Plasmodium falciparum Alpha/beta hydrolase, putative (PF3D7_0805000)

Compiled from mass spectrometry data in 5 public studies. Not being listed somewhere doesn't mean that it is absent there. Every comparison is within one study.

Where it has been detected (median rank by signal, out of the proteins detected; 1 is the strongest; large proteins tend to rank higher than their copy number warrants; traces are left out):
- stage V gametocytes [rank 910 of 2300 (1 study)]
- gametocytes [rank 1500 of 4300 (1 study)]
- cultured cells [rank 2000 of 4100 (1 study)]
- asexual blood stage (Plasmodium falciparum with Homo sapiens) [rank 4100 of 5900 (1 study)]

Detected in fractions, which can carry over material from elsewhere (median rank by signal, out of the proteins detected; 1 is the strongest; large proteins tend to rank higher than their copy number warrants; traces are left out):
- gametocytes, 25-35% sucrose fraction [rank 410 of 1600 (1 study)]
- gametocytes, 35-45% sucrose fraction [rank 470 of 1700 (1 study)]
- gametocytes, 45-60% sucrose fraction [rank 500 of 1700 (1 study)]

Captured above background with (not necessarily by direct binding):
- streptavidin pull-downs of click-labelled lysates from Plasmodium falciparum W2 blood-stage parasites; Sal alk probe pull-down vs DMSO vehicle: quantified only in Sal alk probe (n=3, technical repeats)